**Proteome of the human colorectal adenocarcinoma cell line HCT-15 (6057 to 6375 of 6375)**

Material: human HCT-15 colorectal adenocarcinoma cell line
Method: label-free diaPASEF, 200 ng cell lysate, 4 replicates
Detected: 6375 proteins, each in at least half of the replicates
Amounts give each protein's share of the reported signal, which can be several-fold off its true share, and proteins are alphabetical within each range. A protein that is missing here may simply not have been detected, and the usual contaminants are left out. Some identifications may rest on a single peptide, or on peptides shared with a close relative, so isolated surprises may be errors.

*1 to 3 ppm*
gene name,protein name
AAR2,Protein AAR2 homolog
ABCA2,ATP-binding cassette sub-family A member 2
ABCC5,ATP-binding cassette sub-family C member 5
ABHD16A,Phosphatidylserine lipase ABHD16A
ACAD10,Acyl-CoA dehydrogenase family member 10
ACAP2,"Arf-GAP with coiled-coil, ANK repeat and PH domain-containing protein 2"
ACRBP,Acrosin-binding protein
ACSF3,"Malonate--CoA ligase ACSF3, mitochondrial"
ADAP1,Arf-GAP with dual PH domain-containing protein 1
AHR,Aryl hydrocarbon receptor
ALG1,Chitobiosyldiphosphodolichol beta-mannosyltransferase
ALG9,"Alpha-1,2-mannosyltransferase ALG9"
AMY1A,
ANKRD2,Ankyrin repeat domain-containing protein 2
ANTXR2,Anthrax toxin receptor 2
ANXA9,Annexin A9
AP4S1,AP-4 complex subunit sigma-1
AQR,RNA helicase aquarius
ARFGEF2,Brefeldin A-inhibited guanine nucleotide-exchange protein 2
ARHGAP9,Rho GTPase-activating protein 9
ARMC7,Armadillo repeat-containing protein 7
ARRB1,Beta-arrestin-1
ASF1A,Histone chaperone ASF1A
ATG13,Autophagy-related protein 13
ATP11A,Phospholipid-transporting ATPase IH
ATP13A1,Endoplasmic reticulum transmembrane helix translocase
ATP2C2,Calcium-transporting ATPase type 2C member 2
ATP6V0A2,V-type proton ATPase 116 kDa subunit a 2
BAHD1,Bromo adjacent homology domain-containing 1 protein
BCAP29,B-cell receptor-associated protein 29
BCKDK,Branched-chain alpha-ketoacid dehydrogenase kinase
BMS1,Ribosome biogenesis protein BMS1 homolog
BRCC3,Lys-63-specific deubiquitinase BRCC36
BRMS1L,Breast cancer metastasis-suppressor 1-like protein
BSPRY,B box and SPRY domain-containing protein
C22orf39,Synaptic plasticity regulator PANTS
C3orf80,Uncharacterized membrane protein C3orf80
C4A,Complement C4-A
CAMKK1,Calcium/calmodulin-dependent protein kinase kinase 1
CAVIN2,Caveolae-associated protein 2
CBR3,Carbonyl reductase [NADPH] 3
CCDC120,Coiled-coil domain-containing protein 120
CCPG1,Cell cycle progression protein 1
CCT6B,T-complex protein 1 subunit zeta-2
CDKN2A,Cyclin-dependent kinase inhibitor 2A
CEP85L,Centrosomal protein of 85 kDa-like
CLDN7,Claudin-7
CLTRN,Collectrin
CMTM1,CKLF-like MARVEL transmembrane domain-containing protein 1
COG1,Conserved oligomeric Golgi complex subunit 1
COQ6,"Ubiquinone biosynthesis monooxygenase COQ6, mitochondrial"
COQ8B,"Atypical kinase COQ8B, mitochondrial"
CPEB4,Cytoplasmic polyadenylation element-binding protein 4
CPSF2,Cleavage and polyadenylation specificity factor subunit 2
CSNK1G1,Casein kinase I isoform gamma-1
CSTF3,Cleavage stimulation factor subunit 3
CYP2S1,Cytochrome P450 2S1
DDX59,Probable ATP-dependent RNA helicase DDX59
DECR2,"Peroxisomal 2,4-dienoyl-CoA reductase [(3E)-enoyl-CoA-producing]"
DENND4A,C-myc promoter-binding protein
DGCR2,Integral membrane protein DGCR2/IDD
DLG5,Disks large homolog 5
DNAH11,Dynein axonemal heavy chain 11
DOCK1,Dedicator of cytokinesis protein 1
DRG2,Developmentally-regulated GTP-binding protein 2
DYNLT3,Dynein light chain Tctex-type 3
EDAR,Tumor necrosis factor receptor superfamily member EDAR
ELF4,ETS-related transcription factor Elf-4
EOGT,EGF domain-specific O-linked N-acetylglucosamine transferase
EPB41L4B,Band 4.1-like protein 4B
ERBB3,Receptor tyrosine-protein kinase erbB-3
ETFRF1,Electron transfer flavoprotein regulatory factor 1
EVL,Ena/VASP-like protein
EXD2,Exonuclease 3'-5' domain-containing protein 2
FAM171B,Protein FAM171B
FER,Tyrosine-protein kinase Fer
FMNL2,Formin-like protein 2
GALNT10,Polypeptide N-acetylgalactosaminyltransferase 10
GALNT6,Polypeptide N-acetylgalactosaminyltransferase 6
GAS6,Growth arrest-specific protein 6
GBA2,Non-lysosomal glucosylceramidase
GDAP2,Ganglioside-induced differentiation-associated protein 2
GDPGP1,GDP-D-glucose phosphorylase 1
GGACT,Gamma-glutamylaminecyclotransferase
GGCX,Vitamin K-dependent gamma-carboxylase
GLB1L2,Beta-galactosidase-1-like protein 2
GNA12,Guanine nucleotide-binding protein subunit alpha-12
GXYLT1,Glucoside xylosyltransferase 1
HAPSTR1,HUWE1-associated protein modifying stress responses 1
HDAC3,Histone deacetylase 3
HSD17B11,Estradiol 17-beta-dehydrogenase 11
IFT57,Intraflagellar transport protein 57 homolog
IL18R1,Interleukin-18 receptor 1
INTS4,Integrator complex subunit 4
ITGA1,Integrin alpha-1
JOSD1,Josephin-1
KANK1,KN motif and ankyrin repeat domain-containing protein 1
KCNK1,Potassium channel subfamily K member 1
KIFC1,Kinesin-like protein KIFC1
KRIT1,Krev interaction trapped protein 1
L3MBTL1,L3MBTL histone methyl-lysine binding protein 1
LCLAT1,Lysocardiolipin acyltransferase 1
LPCAT4,Lysophospholipid acyltransferase LPCAT4
MACC1,Metastasis-associated in colon cancer protein 1
MAFF,Transcription factor MafF
MASTL,Serine/threonine-protein kinase greatwall
MBNL3,Muscleblind-like protein 3
MGAT3,"Beta-1,4-mannosyl-glycoprotein 4-beta-N-acetylglucosaminyltransferase"
MOSPD2,Motile sperm domain-containing protein 2
MPP1,55 kDa erythrocyte membrane protein
MTCP1,Protein p13 MTCP-1
MTFP1,Mitochondrial fission process protein 1
MTNAP1,Mitochondrial nucleoid-associated protein 1
MTPAP,"Poly(A) RNA polymerase, mitochondrial"
MUC20,Mucin-20
MYADM,Myeloid-associated differentiation marker
MYH1,Myosin-1
MYO19,Unconventional myosin-XIX
NAT10,RNA cytidine acetyltransferase
NBAS,NBAS subunit of NRZ tethering complex
NCOA7,Nuclear receptor coactivator 7
NDFIP2,NEDD4 family-interacting protein 2
NDUFAF6,"NADH dehydrogenase (ubiquinone) complex I, assembly factor 6"
NEU3,Sialidase-3
NLGN4X/NLGN1/NLGN4Y/…,"Neuroligin-4, X-linked"
NMRK1,Nicotinamide riboside kinase 1
NOL10,Nucleolar protein 10
NOTCH2NLA,Notch homolog 2 N-terminal-like protein A
NPNT,Nephronectin
NT5DC3,5'-nucleotidase domain-containing protein 3
NUB1,NEDD8 ultimate buster 1
NUDT19,Acyl-coenzyme A diphosphatase NUDT19
NUDT7,Peroxisomal coenzyme A diphosphatase NUDT7
NUP155,Nuclear pore complex protein Nup155
NVL,Nuclear valosin-containing protein-like
OGDHL,"2-oxoglutarate dehydrogenase-like, mitochondrial"
OPA3,Optic atrophy 3 protein
OSGEPL1,"tRNA N6-adenosine threonylcarbamoyltransferase, mitochondrial"
OXSM,"3-oxoacyl-[acyl-carrier-protein] synthase, mitochondrial"
PAXIP1,PAX-interacting protein 1
PBX1,Pre-B-cell leukemia transcription factor 1
PCNX2,Pecanex-like protein 2
PDK3,"[Pyruvate dehydrogenase (acetyl-transferring)] kinase isozyme 3, mitochondrial"
PGAP4,GPI-N-acetylgalactosamine transferase PGAP4
PI4K2B,Phosphatidylinositol 4-kinase type 2-beta
PIGG,"GPI ethanolamine phosphate transferase 2, catalytic subunit"
PIGT,GPI-anchor transamidase component PIGT
PLBD1,Phospholipase B-like 1
PNO1,RNA-binding protein PNO1
POGLUT2,Protein O-glucosyltransferase 2
POLD3,DNA polymerase delta subunit 3
POLR1B,DNA-directed RNA polymerase I subunit RPA2
POP4,Ribonuclease P protein subunit p29
PPCS,Phosphopantothenate--cysteine ligase
PPOX,Protoporphyrinogen oxidase
PRKAG1,5'-AMP-activated protein kinase subunit gamma-1
PRMT3,Protein arginine N-methyltransferase 3
PRORP,Mitochondrial ribonuclease P catalytic subunit
PRRC2B,
PRRG1,Transmembrane gamma-carboxyglutamic acid protein 1
PRUNE1,Exopolyphosphatase PRUNE1
PRUNE2,Protein prune homolog 2
PSEN2,Presenilin-2
PTPMT1,Phosphatidylglycerophosphatase and protein-tyrosine phosphatase 1
PTPRD,Receptor-type tyrosine-protein phosphatase delta
PUS7L,Pseudouridylate synthase PUS7L
QPCTL,Glutaminyl-peptide cyclotransferase-like protein
RAB11FIP2,Rab11 family-interacting protein 2
RAB23,Ras-related protein Rab-23
RGPD5,RANBP2-like and GRIP domain-containing protein 5/6
RICTOR,Rapamycin-insensitive companion of mTOR
RIOK2,Serine/threonine-protein kinase RIO2
RMND1,Required for meiotic nuclear division protein 1 homolog
RNASEH1,Ribonuclease H1
RNF128,E3 ubiquitin-protein ligase RNF128
RPP38,Ribonuclease P protein subunit p38
RPS6KA4,Ribosomal protein S6 kinase alpha-4
RRAGC/RRAGD,Ras-related GTP-binding protein C
RSBN1,Lysine-specific demethylase 9
SDHC,"Succinate dehydrogenase cytochrome b560 subunit, mitochondrial"
SELENOT,Thioredoxin reductase-like selenoprotein T
SERPINA12,Serpin A12
SERPINF1,Pigment epithelium-derived factor
SH3BGRL2,SH3 domain-binding glutamic acid-rich-like protein 2
SIGMAR1,Sigma non-opioid intracellular receptor 1
SKIL,Ski-like protein
SLC12A8,Solute carrier family 12 member 8
SLC25A19,Mitochondrial thiamine pyrophosphate carrier
SLC26A2,Sulfate transporter
SLC29A2,Equilibrative nucleoside transporter 2
SLC35A2,UDP-galactose translocator
SLC38A9,Neutral amino acid transporter 9
SLC6A6,Sodium- and chloride-dependent taurine transporter
SLC6A9,Sodium- and chloride-dependent glycine transporter 1
SLC9A8,Sodium/hydrogen exchanger 8
SMARCD1,SWI/SNF-related matrix-associated actin-dependent regulator of chromatin subfamily D member 1
SMYD5,Protein-lysine N-trimethyltransferase SMYD5
SNRNP48,U11/U12 small nuclear ribonucleoprotein 48 kDa protein
SNX14,Sorting nexin-14
SNX21,Sorting nexin-21
SNX8,Sorting nexin-8
SPATA20,Spermatogenesis-associated protein 20
SRSF8,Serine/arginine-rich splicing factor 8
SSH2,Protein phosphatase Slingshot homolog 2
SSX2IP,Afadin- and alpha-actinin-binding protein
ST3GAL4,"CMP-N-acetylneuraminate-beta-galactosamide-alpha-2,3-sialyltransferase 4"
STRIP1,Striatin-interacting protein 1
TAOK2,Serine/threonine-protein kinase TAO2
TBC1D15,TBC1 domain family member 15
TBC1D20,TBC1 domain family member 20
TDRD3,Tudor domain-containing protein 3
TDRKH,Tudor and KH domain-containing protein
TEP1,Telomerase protein component 1
TFDP3,Transcription factor Dp family member 3
TINAGL1,Tubulointerstitial nephritis antigen-like
TIRAP,Toll/interleukin-1 receptor domain-containing adapter protein
TMC4,Voltage-gated chloride channel TMC4
TMCO3,Transmembrane and coiled-coil domain-containing protein 3
TMEM161A,Transmembrane protein 161A
TMEM200A,Transmembrane protein 200A
TMEM259,Membralin
TMEM44,Transmembrane protein 44
TMEM87B,Transmembrane protein 87B
TMPPE,Transmembrane protein with metallophosphoesterase domain
TNS3,Tensin-3
TOMM7,Mitochondrial import receptor subunit TOM7 homolog
TRIM32,E3 ubiquitin-protein ligase TRIM32
TRMT61B,"tRNA (adenine(58)-N(1))-methyltransferase, mitochondrial"
TRPT1,tRNA 2'-phosphotransferase 1
TSPAN5,Tetraspanin-5
TTC13,Tetratricopeptide repeat protein 13
TYK2,Non-receptor tyrosine-protein kinase TYK2
TYSND1,Peroxisomal leader peptide-processing protease
UBAC2,Ubiquitin-associated domain-containing protein 2
UGT8,2-hydroxyacylsphingosine 1-beta-galactosyltransferase
UQCC1,Ubiquinol-cytochrome c reductase complex assembly factor 1
UTP11,Probable U3 small nucleolar RNA-associated protein 11
VIPR1,Vasoactive intestinal polypeptide receptor 1
VPS53,Vacuolar protein sorting-associated protein 53 homolog
VWA1,von Willebrand factor A domain-containing protein 1
WDR20,WD repeat-containing protein 20
WDR4,tRNA (guanine-N(7)-)-methyltransferase non-catalytic subunit WDR4
WDR89,WD repeat-containing protein 89
WLS,Protein wntless homolog
WWOX,WW domain-containing oxidoreductase
XXYLT1,Xyloside xylosyltransferase 1
YEATS4,YEATS domain-containing protein 4
YJU2B,Probable splicing factor YJU2B
ZBED3,Zinc finger BED domain-containing protein 3
ZDHHC12,Palmitoyltransferase ZDHHC12
ZKSCAN4,Zinc finger protein with KRAB and SCAN domains 4
ZNF12,Zinc finger protein 12
ZNF3,Zinc finger protein 3
ZNF511,Zinc finger protein 511
ZNF714,Zinc finger protein 714
ZNG1F/ZNG1C/ZNG1E,Zinc-regulated GTPase metalloprotein activator 1F

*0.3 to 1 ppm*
gene,protein
ADM,Pro-adrenomedullin
ANAPC5,Anaphase-promoting complex subunit 5
ANKIB1,Ankyrin repeat and IBR domain-containing protein 1
AP5M1,AP-5 complex subunit mu-1
ARFRP1,ADP-ribosylation factor-related protein 1
B3GALT5,"Beta-1,3-galactosyltransferase 5"
B4GALT7,"Beta-1,4-galactosyltransferase 7"
BUB1B,Mitotic checkpoint serine/threonine-protein kinase BUB1 beta
CDHR3,Cadherin-related family member 3
CHST14,Carbohydrate sulfotransferase 14
COBL,Protein cordon-bleu
COPS9,COP9 signalosome complex subunit 9
CYB5R4,Cytochrome b5 reductase 4
DDX54,ATP-dependent RNA helicase DDX54
DENND11,DENN domain-containing protein 11
FCAR,Fc alpha receptor
FOS,Protein c-Fos
GDAP1,Ganglioside-induced differentiation-associated protein 1
GK/GK3,Glycerol kinase
GPD1,"Glycerol-3-phosphate dehydrogenase [NAD(+)], cytoplasmic"
GPSM2,G-protein-signaling modulator 2
GRAMD2B,GRAM domain-containing protein 2B
HOMEZ,Homeobox and leucine zipper protein Homez
IP6K1,Inositol hexakisphosphate kinase 1
JKAMP,JNK1/MAPK8-associated membrane protein
LONP2,"Lon protease homolog 2, peroxisomal"
LRIG1,Leucine-rich repeats and immunoglobulin-like domains protein 1
MARK3,MAP/microtubule affinity-regulating kinase 3
MED24,Mediator of RNA polymerase II transcription subunit 24
MPG,DNA-3-methyladenine glycosylase
MPND,MPN domain-containing protein
PAK6,Serine/threonine-protein kinase PAK 6
PC,"Pyruvate carboxylase, mitochondrial"
PIAS1/PIAS2,E3 SUMO-protein ligase PIAS1
PNPLA4,Patatin-like phospholipase domain-containing protein 4
PRKACA,cAMP-dependent protein kinase catalytic subunit alpha
RAB3A,Ras-related protein Rab-3A
RASA1,Ras GTPase-activating protein 1
RASAL2,Ras GTPase-activating protein nGAP
RGPD1/RGPD2,RANBP2-like and GRIP domain-containing protein 1
RNF170,E3 ubiquitin-protein ligase RNF170
SCFD2,Sec1 family domain-containing protein 2
SIPA1L2,Signal-induced proliferation-associated 1-like protein 2
STAG2,Cohesin subunit SA-2
TAMM41,"Phosphatidate cytidylyltransferase, mitochondrial"
TBC1D22A,TBC1 domain family member 22A
TBXAS1,Thromboxane-A synthase
TEF,Thyrotroph embryonic factor
TEX2,Testis-expressed protein 2
TMBIM6,Bax inhibitor 1
TMEM223,Transmembrane protein 223
TRPV4,Transient receptor potential cation channel subfamily V member 4
TSC1,Hamartin
UBR5,E3 ubiquitin-protein ligase UBR5
UGT1A10,UDP-glucuronosyltransferase 1A10
URB1,Nucleolar pre-ribosomal-associated protein 1
USP16,Ubiquitin carboxyl-terminal hydrolase 16
ZFP64,Zinc finger protein 64
ZNF330,Zinc finger protein 330

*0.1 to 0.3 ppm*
gene,description
AP5Z1,AP-5 complex subunit zeta-1
KCNN4,Intermediate conductance calcium-activated potassium channel protein 4
LIN9,Protein lin-9 homolog
TEX10,Testis-expressed protein 10